# Proteome response of human foreskin fibroblasts to 10 µM niclosamide

Human foreskin fibroblasts were exposed for 18 h to 10 µM niclosamide or to the matching DMSO vehicle, and whole-cell lysates were compared by label-free mass spectrometry. Niclosamide is an anthelmintic that acts as a protonophore, uncoupling mitochondria and neutralising acidic compartments such as lysosomes, endosomes and the Golgi. It was profiled as a comparison for salinomycin, an ionophore found to have broad antiviral activity.

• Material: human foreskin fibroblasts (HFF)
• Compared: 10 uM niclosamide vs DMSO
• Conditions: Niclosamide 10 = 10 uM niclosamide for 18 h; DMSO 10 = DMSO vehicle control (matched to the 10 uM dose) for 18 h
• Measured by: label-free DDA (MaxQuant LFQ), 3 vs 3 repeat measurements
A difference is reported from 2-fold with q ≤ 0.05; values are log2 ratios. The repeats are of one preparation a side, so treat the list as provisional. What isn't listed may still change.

Of 2407 proteins compared, 57 were higher and 32 lower in “Niclosamide 10” than in “DMSO 10”.

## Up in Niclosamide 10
gene,accession,protein,log2_fold_change,q
APLP2,Q06481,Amyloid beta precursor like protein 2,+4.1,0.0004
GDF15,Q99988,Growth/differentiation factor 15,+3.9,6e-05
MMP2,P08253,72 kDa type IV collagenase,+3.8,0.002
SERPINE1,P05121,Plasminogen activator inhibitor 1,+2.7,0.0002
SQSTM1,Q13501,Sequestosome-1,+2.5,7e-06
DDR2,Q16832,Discoidin domain-containing receptor 2,+2.4,0.005
APP,P05067,Amyloid-beta precursor protein,+2.3,1e-05
IGFBP7,Q16270,Insulin-like growth factor-binding protein 7,+2.2,8e-05
SLC38A2,Q96QD8,Sodium-coupled neutral amino acid symporter 2,+2.1,0.002
LDLR,P01130,Low-density lipoprotein receptor,+2.0,0.0004
TGFBI,Q15582,Transforming growth factor-beta-induced protein ig-h3,+2.0,0.002
LOX,P28300,Protein-lysine 6-oxidase,+1.9,0.0005
BGN,P21810,Biglycan,+1.9,0.005
FBN1,P35555,Fibrillin-1,+1.9,0.0003
CEMIP,Q8WUJ3,Cell migration-inducing and hyaluronan-binding protein,+1.8,0.0002
LUM,P51884,Lumican,+1.8,0.0009
SPARC,P09486,SPARC,+1.7,2e-05
LOXL2,Q9Y4K0,Lysyl oxidase homolog 2,+1.7,0.0006
HLA-B,P01889,"HLA class I histocompatibility antigen, B alpha chain",+1.7,0.0004
CCN2,P29279,CCN family member 2,+1.6,0.0003
COL4A2,P08572,Collagen alpha-2(IV) chain,+1.5,0.0004
SLC2A1,P11166,"Solute carrier family 2, facilitated glucose transporter member 1",+1.4,0.02
THBS1,P07996,Thrombospondin-1,+1.4,1e-05
MYADM,Q96S97,Myeloid-associated differentiation marker,+1.3,0.009
QSOX1,O00391,Sulfhydryl oxidase 1,+1.3,0.0004
TNC,P24821,Tenascin,+1.3,0.004
COX6A1,P12074,"Cytochrome c oxidase subunit 6A1, mitochondrial",+1.3,0.0007
SLC1A4,P43007,Neutral amino acid transporter A,+1.2,0.002
COX7A2,P14406,"Cytochrome c oxidase subunit 7A2, mitochondrial",+1.2,0.04
RND3,P61587,Rho-related GTP-binding protein RhoE,+1.2,0.0003
CCDC90B,Q9GZT6,"Coiled-coil domain-containing protein 90B, mitochondrial",+1.1,0.04
MPZL1,O95297,Myelin protein zero-like protein 1,+1.1,0.0003
MFGE8,Q08431,Lactadherin,+1.1,0.0004
NRP1,O14786,Neuropilin-1,+1.1,0.003
HLA-A,P04439,"HLA class I histocompatibility antigen, A alpha chain",+1.1,0.0005
HLA-H,P01893,"Putative HLA class I histocompatibility antigen, alpha chain H",+1.1,0.005
IFITM3/IFITM2/IFITM1,Q01628,Interferon-induced transmembrane protein 3,+1.0,0.0005
H3C15,Q71DI3,Histone H3.2,+1.0,0.0008
PON2,Q15165,Serum paraoxonase/arylesterase 2,+1.0,0.001
ECM1,Q16610,Extracellular matrix protein 1,+1.0,0.003

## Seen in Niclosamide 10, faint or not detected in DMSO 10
gene_name,accession,protein_name,replicates_detected
IGFBP3,P17936,Insulin-like growth factor-binding protein 3,3/3
CRIM1,Q9NZV1,Cysteine-rich motor neuron 1 protein,3/3
MMP1,P03956,Interstitial collagenase,3/3
TIMP1,P01033,Metalloproteinase inhibitor 1,3/3
ACP1,P24666,Low molecular weight phosphotyrosine protein phosphatase,3/3
CDC42BPA,Q5VT25,Serine/threonine-protein kinase MRCK alpha,3/3
TIMP3,P35625,Metalloproteinase inhibitor 3,3/3
VAMP3,Q15836,Vesicle-associated membrane protein 3,3/3
CHMP2B,Q9UQN3,Charged multivesicular body protein 2b,3/3
SOD3,P08294,Extracellular superoxide dismutase [Cu-Zn],3/3
GALNT2,Q10471,Polypeptide N-acetylgalactosaminyltransferase 2,3/3
STC1,P52823,Stanniocalcin-1,3/3
UQCR10,Q9UDW1,Cytochrome b-c1 complex subunit 9,3/3
KYAT3,Q6YP21,Kynurenine--oxoglutarate transaminase 3,3/3
AEBP1,Q8IUX7,Adipocyte enhancer-binding protein 1,3/3
AGK,Q53H12,"Acylglycerol kinase, mitochondrial",3/3
SDC2,P34741,Syndecan-2,3/3

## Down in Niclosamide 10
symbol,accession,protein,log2_fold_change,q
NUCB2,P80303,Nucleobindin-2,-2.2,0.0002
NUCB1,Q02818,Nucleobindin-1,-2.0,8e-05
TYMS,P04818,Thymidylate synthase,-1.9,0.007
RPL35,P42766,Large ribosomal subunit protein uL29,-1.6,0.0009
CD248,Q9HCU0,Endosialin,-1.5,0.002
CTSB,P07858,Cathepsin B,-1.5,0.0003
RRM2,P31350,Ribonucleoside-diphosphate reductase subunit M2,-1.5,0.004
TPP1,O14773,Tripeptidyl-peptidase 1,-1.5,0.0007
CTSA,P10619,Lysosomal protective protein,-1.4,0.0006
KPNA2,P52292,Importin subunit alpha-1,-1.3,0.003
SMC2,O95347,Structural maintenance of chromosomes protein 2,-1.3,0.008
RPL6,Q02878,Large ribosomal subunit protein eL6,-1.3,0.003
PPT1,P50897,Palmitoyl-protein thioesterase 1,-1.3,0.0004
CTSZ,Q9UBR2,Cathepsin Z,-1.2,0.01
AP1G1,O43747,AP-1 complex subunit gamma-1,-1.2,0.008
TXNDC9,O14530,Thioredoxin domain-containing protein 9,-1.2,0.001
STAT2,P52630,Signal transducer and activator of transcription 2,-1.2,0.03
RRM1,P23921,Ribonucleoside-diphosphate reductase large subunit,-1.1,0.004
NDUFS1,P28331,"NADH-ubiquinone oxidoreductase 75 kDa subunit, mitochondrial",-1.1,0.0003
TK1,P04183,"Thymidine kinase, cytosolic",-1.1,0.004
COL3A1,P02461,Collagen alpha-1(III) chain,-1.1,0.002
COL1A1,P02452,Collagen alpha-1(I) chain,-1.1,0.0003
RPL18,Q07020,Large ribosomal subunit protein eL18,-1.1,0.03
DRAP1,Q14919,Dr1-associated corepressor,-1.1,0.009
NDUFA9,Q16795,"NADH dehydrogenase [ubiquinone] 1 alpha subcomplex subunit 9, mitochondrial",-1.1,0.0007
NDUFV1,P49821,"NADH dehydrogenase [ubiquinone] flavoprotein 1, mitochondrial",-1.1,0.003
CSE1L,P55060,Exportin-2,-1.1,0.004
RPL7,P18124,Large ribosomal subunit protein uL30,-1.1,0.02
BPNT2,Q9NX62,"Golgi-resident adenosine 3',5'-bisphosphate 3'-phosphatase",-1.1,0.007
MCM4,P33991,DNA replication licensing factor MCM4,-1.1,0.001
PDCL3,Q9H2J4,Phosducin-like protein 3,-1.1,0.008
MCM7,P33993,DNA replication licensing factor MCM7,-1.0,0.0009

Proliferation-linked enzymes fall (thymidylate synthase, both ribonucleotide reductase subunits, thymidine kinase 1, SMC2), as do lysosomal hydrolases such as cathepsins B, A and Z, TPP1 and PPT1, while the stress-induced factor GDF15 and the autophagy adaptor SQSTM1 rise. APP and APLP2, which are normally processed in acidic compartments, accumulate, and many secreted or matrix proteins (MMP1, MMP2, TIMP1, TIMP3, IGFBP3, SERPINE1) increase or appear only in treated cells. At this dose cells are likely under marked stress, and each condition is a single culture measured repeatedly.